# Homo sapiens TMOD4 – Tropomodulin-4

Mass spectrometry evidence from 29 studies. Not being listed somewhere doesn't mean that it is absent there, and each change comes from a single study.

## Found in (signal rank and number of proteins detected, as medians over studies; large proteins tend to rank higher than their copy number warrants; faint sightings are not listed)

skeletal muscle fibers — #140 of 2200 (7 studies, 85 to 520)
type 2 skeletal muscle fibers — #170 of 1900 (1 study)
soleus muscle — #300 of 4700 (2 studies, 290 to 310)
skeletal muscle — #210 of 2100 (15 studies, middle half 190 to 220)
type 1 skeletal muscle fibers — #240 of 1900 (1 study)
muscle-tendon tissue — #540 of 3000 (1 study)
oral squamous cell carcinoma — #800 of 4600 (1 study)
ovary — #890 of 2300 (1 study)
blood neutrophils — #1700 of 4400 (2 studies, 1600 to 1900)
temporal lobe — #2300 of 3800 (1 study)

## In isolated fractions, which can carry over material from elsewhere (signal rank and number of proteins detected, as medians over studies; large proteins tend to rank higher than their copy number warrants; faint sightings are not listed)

skeletal muscle, mitochondria-enriched fraction — #310 of 1100 (1 study)